## TG 14:1_18:2_18:3

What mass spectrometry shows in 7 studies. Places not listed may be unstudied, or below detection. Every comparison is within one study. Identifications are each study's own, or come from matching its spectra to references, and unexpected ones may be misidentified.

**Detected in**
* blood serum (Homo sapiens) [2 studies]
* dried blood spots (Homo sapiens) [1 study]
* subcutaneous adipose tissue (Homo sapiens) [1 study]
* visceral adipose tissue (Homo sapiens) [1 study]
* adrenal gland (Mus musculus) [1 study]
* liver (Mus musculus) [1 study]
* inguinal adipose tissue (Mus musculus) [1 study]
* perigonadal adipose tissue (Mus musculus) [1 study]
* perigonadal white adipose tissue (Mus musculus) [1 study]

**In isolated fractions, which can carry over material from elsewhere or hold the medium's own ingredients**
* skeletal muscle, mitochondria (Mus musculus) [1 study]

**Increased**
* subcutaneous white adipose tissue pools from humans; obese vs lean, subcutaneous depot: 2.3-fold (n=3)
* visceral white adipose tissue pools from humans; obese vs lean, visceral depot: 3-fold (n=3)